Title: Homo sapiens Luc7-like protein 3 (LUC7L3) (entries 1 to 296 of 888)

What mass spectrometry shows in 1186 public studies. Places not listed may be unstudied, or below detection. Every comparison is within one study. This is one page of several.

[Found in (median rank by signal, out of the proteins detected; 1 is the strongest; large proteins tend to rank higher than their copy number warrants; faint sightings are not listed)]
MCF7 and T47D cells	#400 of 7400 (1 study)
telencephalic organoids	#370 of 5900 (1 study)
T-ALL cells	#390 of 4800 (2 studies, 220 to 560)
NALM-6 cells	#520 of 8100 (1 study)
hematopoietic stem cells	#370 of 3500 (1 study)
KM12L4a cells	#470 of 5600 (1 study)
K029A cells	#530 of 6600 (1 study)
HepaRG cells	#330 of 2400 (1 study)
GSC456 glioblastoma stem cells	#620 of 7000 (1 study)
iPSC-derived neuronal cells	#650 of 7600 (1 study)
PeTa cells	#470 of 3700 (1 study)
SNU-C5 cells (Homo sapiens with Escherichia coli)	#750 of 9100 (1 study)
SNU-C5 cells	#720 of 8000 (1 study)
double-positive cells	#630 of 5800 (1 study)
neurons	#660 of 5800 (1 study)
MKL-1 cells (Homo sapiens with Merkel cell polyomavirus)	#550 of 3900 (1 study)
HEK293T cells (Homo sapiens with Severe acute respiratory syndrome coronavirus 2)	#640 of 5200 (1 study)
H1944 cells	#460 of 2700 (1 study)
Huh7 xenograft tumor (Homo sapiens with Mus musculus)	#590 of 4400 (1 study)
embryoid bodies	#760 of 7200 (1 study)
iPSC-derived neural cells	#810 of 8300 (1 study)
OV81.2 cells	#790 of 7200 (1 study)
Merkel cell carcinoma xenograft tumor (Homo sapiens with Mus musculus)	#970 of 11000 (1 study)
WaGa cells (Homo sapiens with Merkel cell polyomavirus)	#600 of 4200 (1 study)
OV231 cells	#800 of 7200 (1 study)
lymphoma cell lines	#900 of 9100 (1 study)
HaCaT cells (Homo sapiens with Human alphaherpesvirus 1)	#720 of 5800 (1 study)
Flp-In T-REx 293 cells	#870 of 8300 (1 study)
MOLT-4 cells	#720 of 5600 (2 studies, 660 to 790)
hESC-derived organoids	#830 of 7200 (1 study)
PEO1 cells	#780 of 6300 (1 study)
T-REx-293 cells	#840 of 7100 (2 studies, 560 to 1100)
KBM-7 cells	#870 of 7500 (1 study)
astrocytes (Homo sapiens with Human immunodeficiency virus 1 with Severe acute respiratory syndrome coronavirus 2)	#750 of 5600 (1 study)
AMO-1 cells	#630 of 3900 (2 studies, 590 to 670)
U1 cells (Homo sapiens with Human immunodeficiency virus 1)	#810 of 6400 (1 study)
imBMEP-A cells	#610 of 3500 (1 study)
tumor	#810 of 6200 (1 study)
trophectoderm-like cells	#980 of 8600 (1 study)
SEM cells	#950 of 8100 (1 study)
CD34+ hematopoietic stem/progenitor cells	#890 of 7000 (1 study)
HLE-B3 cells	#730 of 4600 (1 study)
proximal tubular epithelial cells	#860 of 6400 (1 study)
MAST109 cells	#1000 of 8700 (1 study)
A673 cells	#850 of 5900 (2 studies, 180 to 1500)
mobilized peripheral blood CD34+ cells	#1000 of 8300 (1 study)
KM12 cells	#820 of 5500 (2 studies, 490 to 1200)
LN-18 cells	#530 of 2300 (1 study)
1BR3-hTERT cells	#970 of 7400 (1 study)
pancreatic neuroendocrine neoplasm	#950 of 7000 (1 study)
Ewing sarcoma xenograft tumors (Homo sapiens with Mus musculus)	#860 of 5600 (1 study)
TIG-3 cells	#950 of 6700 (1 study)
SK-N-BE(2)-C cells	#800 of 4700 (1 study)
293T cells (Homo sapiens with Severe acute respiratory syndrome coronavirus 2)	#1000 of 7600 (1 study)
LM2 cells	#1000 of 7400 (1 study)
QBI-293 cells	#970 of 7000 (1 study)
HMC3 cells	#1100 of 8100 (2 studies, 750 to 1400)
leukemic stem/progenitor cells	#1000 of 7800 (1 study)
astrocytes (Homo sapiens with Severe acute respiratory syndrome coronavirus 2)	#880 of 5600 (1 study)
HEK293T cells	#860 of 5200 (47 studies, middle half 610 to 1100)
451Lu cells	#750 of 4000 (1 study)
metastatic tumor	#540 of 2100 (1 study)
B cells	#830 of 4900 (2 studies, 550 to 1100)
ovarian clear cell carcinoma cells	#940 of 6100 (1 study)
low-grade serous ovarian cancer cells	#700 of 3400 (1 study)
SiHa cells	#460 of 1400 (1 study)
H9 embryonic stem cells	#820 of 4600 (1 study)
HFFF2 cells (Homo sapiens with Human betaherpesvirus 5)	#1000 of 6800 (1 study)
pericytes (Homo sapiens with Severe acute respiratory syndrome coronavirus 2)	#980 of 6500 (1 study)
TEX cells	#1000 of 6800 (1 study)
Hep3B2.1-7 cells	#990 of 6600 (1 study)
BeWo b30 cells	#780 of 4000 (1 study)
cultured breast cell line	#1000 of 6900 (1 study)
RPMI-8226 cells	#880 of 4900 (3 studies, 580 to 1500)
PLB-985 cells	#970 of 5900 (1 study)
stem cell-derived cerebral organoids	#940 of 5600 (1 study)
PSN1 cells	#1200 of 8900 (1 study)
pericytes (Homo sapiens with Human immunodeficiency virus 1 with Severe acute respiratory syndrome coronavirus 2)	#1000 of 6500 (1 study)
SNU-423 cells	#1000 of 6600 (1 study)
THP-1 macrophages (Homo sapiens with Vaccinia virus)	#1100 of 7200 (1 study)
HEK293 cells	#960 of 5500 (51 studies, middle half 740 to 1200)
SH-SY5Y cells	#1100 of 7100 (16 studies, middle half 940 to 1300)
A549 cells (Homo sapiens with Human adenovirus C serotype 5)	#970 of 5600 (1 study)
MD55A3 cells	#1100 of 7700 (1 study)
UT-7 cells	#1000 of 5900 (1 study)
glioma stem cells	#1100 of 7000 (3 studies, 630 to 1700)
SKM-1 cells	#1000 of 6000 (1 study)
EBC-1 cells	#920 of 5000 (2 studies, 840 to 1000)
circulating osteoprogenitor cells	#700 of 2900 (1 study)
HEK293 Flp-In cells	#1200 of 8400 (1 study)
renal proximal tubular epithelial cells (Homo sapiens with BK polyomavirus)	#1100 of 7500 (1 study)
neural stem cells	#1200 of 8400 (2 studies, 780 to 1600)
293T cells	#980 of 5400 (2 studies, 900 to 1000)
NT2-D1 cells	#920 of 4800 (1 study)
cancer cell lines	#1100 of 6900 (2 studies, 500 to 1700)
AML blasts	#1000 of 5800 (2 studies, 730 to 1300)
medulloblastoma	#1200 of 7700 (2 studies)
iPSC-derived cardiac cells	#1100 of 6800 (1 study)
EOL-1 cells	#1000 of 5900 (1 study)
renal proximal tubular epithelial cells	#1200 of 7500 (1 study)
A549 cells (Homo sapiens with Influenza A virus)	#1100 of 7100 (4 studies, 1100 to 1800)
NLF cells	#810 of 3600 (1 study)
VL-17A cells	#1100 of 6100 (1 study)
medulloblastoma tumor	#1200 of 8300 (1 study)
SeAx cells	#810 of 3500 (1 study)
U-87 MG cells	#1200 of 7400 (3 studies, 960 to 2300)
WM239A cells	#1200 of 7200 (1 study)
CHME3 cells	#850 of 3800 (1 study)
A2780 cells	#1200 of 7300 (3 studies, 1100 to 2200)
SW620 cells	#1100 of 6500 (5 studies, 920 to 1300)
SF188 cells	#730 of 2800 (1 study)
OKF6/TERT1 cells	#900 of 4100 (1 study)
HFFF2 cells	#1100 of 6700 (1 study)
MM.1S cells	#1100 of 5600 (8 studies, middle half 1000 to 1100)
ventricular zone	#710 of 2600 (1 study)
U937 cells	#1000 of 5400 (6 studies, 750 to 1800)
cultured cancer cells	#1300 of 8300 (1 study)
HEL92.1.7 cells	#1100 of 5800 (1 study)
N/TERT-1 keratinocytes	#1200 of 6900 (1 study)
urothelial cells	#1200 of 7500 (1 study)
HAP1 cells	#1200 of 7100 (11 studies, middle half 870 to 1400)
urothelial cells (Homo sapiens with BK polyomavirus)	#1200 of 7500 (1 study)
LM3 cells	#1000 of 5300 (1 study)
Mast97 cells	#1300 of 8700 (1 study)
RS4;11 cells	#1100 of 5800 (1 study)
HL-60 cells	#1100 of 5500 (4 studies, 820 to 1600)
H1299 cells	#1300 of 7300 (3 studies, 460 to 4000)
IMR-32 cells	#830 of 3200 (1 study)
hCMEC/D3 cells	#1100 of 5500 (2 studies, 800 to 1400)
K562 cells	#1100 of 5900 (23 studies, middle half 870 to 1800)
22Rv1 cells	#1100 of 5200 (7 studies, 650 to 3000)
peripheral blood AML blasts	#1100 of 5500 (1 study)
HEK293A cells	#980 of 4400 (1 study)
frontal lobe	#820 of 3000 (1 study)
NBL-S cells	#940 of 3900 (1 study)
CD4+ T cells	#1100 of 5200 (4 studies, 840 to 1400)
iPSC-derived neurons	#1200 of 6800 (6 studies, 360 to 2300)
B-ALL cells	#650 of 1800 (1 study)
OVCAR-3 cells	#1300 of 7300 (3 studies, 490 to 1900)
MM6 cells	#1200 of 5900 (1 study)
Calu-3 cells	#1300 of 7400 (2 studies, 1200 to 1500)
NB1 cells	#1400 of 8300 (2 studies, 1000 to 1800)
fibroblasts (Homo sapiens with Human betaherpesvirus 5)	#1300 of 6900 (1 study)
peripheral blood leukemia cells	#1200 of 5600 (3 studies, 1100 to 1600)
neural stem cell spheroids	#800 of 2600 (1 study)
SK-N-SH cells (Homo sapiens with West Nile virus)	#880 of 3200 (1 study)
SK-N-SH cells	#900 of 3300 (1 study)
T2 cells	#1100 of 4700 (1 study)
astrocytes	#1200 of 5600 (1 study)
embryonic stem cells	#1300 of 7100 (6 studies, 460 to 1600)
OVCAR-8 cells	#1200 of 6000 (3 studies, 600 to 1300)
SK-MEL-28 cells	#1600 of 11000 (1 study)
HFFF-TERT fibroblasts (Homo sapiens with Vaccinia virus)	#1300 of 6900 (2 studies, 1100 to 1500)
SW480 cells	#1300 of 6700 (8 studies, middle half 1100 to 1500)
KYSE-270 cells	#1400 of 8300 (1 study)
A375 cells	#1200 of 5800 (13 studies, middle half 960 to 1400)
Ewing sarcoma cells	#1400 of 7300 (1 study)
A375R cells	#1200 of 5600 (1 study)
OCI-AML2 cells	#1100 of 5200 (2 studies, 960 to 1300)
colon organoids	#1400 of 7500 (1 study)
Calu-3 cells (Homo sapiens with Severe acute respiratory syndrome coronavirus 2)	#1400 of 7400 (4 studies, 860 to 2500)
P12-ICHIKAWA cells	#920 of 3300 (1 study)
Caco-2 cells (Homo sapiens with Severe acute respiratory syndrome coronavirus 2)	#1100 of 5100 (4 studies, 950 to 2000)
PL-21 cells	#1200 of 5700 (1 study)
iPSC-derived astrocytes (Homo sapiens with JC polyomavirus)	#1400 of 7600 (1 study)
glioblastoma cells	#1300 of 6400 (5 studies, 830 to 2400)
JeKo-1 cells	#1200 of 5500 (1 study)
acute myeloid leukemia cells	#1100 of 4300 (1 study)
gastric cancer cell lines	#1400 of 7500 (1 study)
H441 cells	#1400 of 7600 (3 studies, 1200 to 1600)
SIG-M5 cells	#1200 of 5800 (1 study)
LS180 cells	#1700 of 11000 (1 study)
A549-hACE2 cells (Homo sapiens with Severe acute respiratory syndrome coronavirus 2)	#1300 of 6700 (1 study)
SK-N-SH cells (Homo sapiens with Japanese encephalitis virus)	#920 of 3200 (1 study)
HFFF-TERT fibroblasts	#1300 of 6900 (2 studies, 1200 to 1500)
pluripotent stem cells	#1200 of 5600 (1 study)
RD cells	#1400 of 7700 (2 studies, 1200 to 1600)
RKO cells	#1200 of 5600 (8 studies, middle half 1100 to 1300)
KCNR cells	#1500 of 8700 (1 study)
brain organoids (Homo sapiens with Oropouche virus)	#1200 of 5200 (1 study)
OCI-AML5 cells	#1300 of 5900 (1 study)
HSB-2 cells	#950 of 3300 (1 study)
neural progenitor cells	#1300 of 6500 (4 studies, 520 to 1800)
ME-1 cells	#1300 of 5800 (1 study)
SQ20B cells	#940 of 3200 (1 study)
kidney tubular epithelial cells	#1600 of 9200 (1 study)
HCT116 cells	#1200 of 5100 (34 studies, middle half 930 to 1300)
cortical plate	#850 of 2600 (1 study)
colon cancer cells	#1300 of 6100 (1 study)
LP-1 cells	#1500 of 8100 (1 study)
Jurkat cells	#1300 of 5600 (19 studies, middle half 730 to 1600)
MO3.13 cells	#730 of 1800 (2 studies, 700 to 750)
JJN-3 cells	#1600 of 8400 (1 study)
A549-hACE2 cells	#1400 of 6700 (1 study)
Mono-Mac-6 cells	#1300 of 6000 (1 study)
OCI-Ly1 cells	#1500 of 7900 (1 study)
SK-N-BE(2) cells	#1400 of 6600 (2 studies, 1200 to 1500)
A431/CCKBR cells	#1000 of 3500 (1 study)
MIA PaCa-2 cells	#1200 of 5200 (12 studies, middle half 1100 to 1500)
MOLM-13 cells	#1300 of 5800 (3 studies, 1200 to 1300)
KM12SM cells	#1400 of 6700 (1 study)
LUHMES cells	#1200 of 4700 (2 studies, 970 to 1400)
ALL-SIL cells	#980 of 3300 (1 study)
OPM-2 cells	#1500 of 8100 (1 study)
cervical squamous cell carcinoma cells	#1400 of 6300 (1 study)
neuroblastoma cells	#890 of 2700 (2 studies, 580 to 1200)
cerebral organoids	#1300 of 5400 (9 studies, middle half 900 to 1600)
peripheral blood mononuclear cells	#1300 of 5900 (5 studies, 1300 to 2000)
HUVEC-CS cells	#1300 of 5900 (1 study)
ERα-CALUX cells	#1200 of 4700 (1 study)
HEL cells	#1300 of 5500 (1 study)
SK-MEL-239 cells	#1200 of 4700 (1 study)
Panc-1 cells	#1300 of 5900 (7 studies, 910 to 2200)
A549-ACE2 cells (Homo sapiens with Severe acute respiratory syndrome coronavirus 2)	#1300 of 5700 (3 studies, 1300 to 2000)
KM12C cells	#1400 of 6800 (1 study)
PNT1A cells	#1300 of 5300 (1 study)
OMM2.3 cells	#1000 of 3300 (1 study)
HMy2.C1R cells	#1600 of 7700 (1 study)
HFFF-TERT fibroblasts (Homo sapiens with Human betaherpesvirus 5)	#1500 of 7000 (2 studies, 1400 to 1600)
HT-29 cells	#1500 of 7100 (6 studies, 770 to 2500)
SK-N-BE(2) cells (Homo sapiens with Human alphaherpesvirus 3)	#1300 of 5600 (1 study)
A1847 cells	#1200 of 4400 (1 study)
KG-1a cells	#1400 of 6000 (1 study)
Caco-2 cells	#1200 of 4900 (6 studies, 560 to 3200)
Ramos cells	#1200 of 4500 (5 studies, 1000 to 1600)
HPB-ALL cells	#1000 of 3200 (1 study)
THP-1 cells (Homo sapiens with Semliki Forest virus)	#1300 of 4900 (1 study)
thymus	#990 of 3100 (1 study)
COR-L24 cells	#1700 of 8500 (1 study)
MV4-11 cells	#1400 of 6300 (6 studies, 1100 to 2100)
MUTZ-3 cells	#1200 of 4200 (1 study)
PC-3 and PC-3M cells	#930 of 2600 (1 study)
iPSC-derived midbrain progenitor cells	#1500 of 6700 (1 study)
OECM-1 cells	#1500 of 6700 (1 study)
HepAD38 cells	#1200 of 4400 (1 study)
LS174T cells	#1300 of 4700 (2 studies, 1200 to 1400)
Kasumi-1 cells	#1200 of 4500 (3 studies, 890 to 2300)
AML cells	#1400 of 6000 (3 studies, 1200 to 1600)
T47D cells	#1200 of 4300 (8 studies, middle half 1000 to 1700)
MOLT-16 cells	#1100 of 3400 (1 study)
OE33 cells	#1200 of 4600 (2 studies, 1200 to 1300)
ML-2 cells	#1400 of 5800 (1 study)
LNCaP-abl cells	#800 of 1900 (1 study)
hTERT RPE-1 cells	#1600 of 7100 (3 studies, 1200 to 2600)
CCRF-CEM cells	#1100 of 3600 (1 study)
THP-1 cells	#1300 of 4800 (17 studies, middle half 1000 to 1500)
BPH1 cells	#740 of 1600 (1 study)
induced pluripotent stem cells	#1600 of 7000 (20 studies, middle half 1100 to 2200)
naive T cells	#1400 of 5400 (1 study)
BT40 cells	#1300 of 4600 (1 study)
PEER cells	#1100 of 3400 (1 study)
LNCaP AI cells	#1500 of 6700 (1 study)
mammary epithelial and breast cancer cell lines	#1200 of 4300 (1 study)
SCC-25 cells	#1100 of 3300 (1 study)
SU.86.86 cells	#1700 of 7900 (1 study)
A-498 cells	#1400 of 5300 (2 studies, 970 to 1800)
HK-2 cells (Homo sapiens with Severe acute respiratory syndrome coronavirus 2)	#1300 of 4300 (1 study)
tonsil	#1300 of 5000 (1 study)
HEK293T cells (Homo sapiens with Human immunodeficiency virus 1)	#540 of 800 (1 study)
SUM159PT cells	#1400 of 5600 (5 studies, 1200 to 2000)
HCT-15 cells	#1500 of 5900 (2 studies, 890 to 2000)
SUP-T1 cells	#990 of 2700 (2 studies, 960 to 1000)
HSC-6 cells	#1100 of 3200 (1 study)
Huh7 cells	#1600 of 7000 (12 studies, middle half 1200 to 1900)
A549 cells	#1500 of 6200 (27 studies, middle half 1200 to 2000)
UPMD2 cells	#1100 of 3200 (1 study)
iPSC-derived retinal pigment epithelium	#1700 of 7600 (1 study)
BE(2)-C cells	#1400 of 5400 (2 studies, 930 to 1900)
Flp-In 293 cells	#1700 of 7700 (1 study)
NCI-H1650 cells	#1100 of 3300 (1 study)
D283 Med cells	#1900 of 9600 (1 study)
pericytes	#1600 of 6500 (1 study)
iPS cells	#1200 of 3800 (4 studies, 1000 to 1600)
A549 cells (Homo sapiens with Influenza B virus)	#1400 of 5300 (1 study)
Patu-T cells	#1000 of 2800 (1 study)
A549-ACE2 cells	#1500 of 5700 (3 studies, 1400 to 2200)
SK-BR-3 cells	#1400 of 5600 (3 studies, 1300 to 1600)
MDA-MB-468 cells	#1500 of 6200 (4 studies, 1100 to 2200)
Ishikawa cells	#1400 of 5400 (2 studies, 640 to 2200)
KG-1 cells	#1500 of 6000 (1 study)
HT-1080 cells	#1400 of 5000 (5 studies, 950 to 2400)
OCI-AML3 cells	#1300 of 4300 (3 studies, 1100 to 1800)
MNT-1 cells	#1500 of 5800 (2 studies, 960 to 2000)
iPSC-derived cardiomyocyte differentiation culture	#1300 of 4400 (1 study)
prostate cancer cells	#1600 of 7100 (3 studies, 480 to 1800)
BT-20 cells	#1500 of 6000 (2 studies, 1200 to 1900)
Huh7 cells (Homo sapiens with Zika virus)	#840 of 1800 (1 study)
MelJuSo cells	#1400 of 5000 (2 studies, 1100 to 1700)
LS1034 cells	#1700 of 7900 (1 study)
LOUCY cells	#1200 of 3600 (1 study)
lung adenocarcinoma cells	#1700 of 7100 (2 studies, 920 to 2400)
testis	#1500 of 5700 (1 study)
SU-DIPGXIII cells	#1000 of 2600 (1 study)
memory T cells	#1500 of 5500 (1 study)
pancreatic cancer cells	#1600 of 6300 (3 studies, 1000 to 1700)
Expi293F cells	#1200 of 3400 (1 study)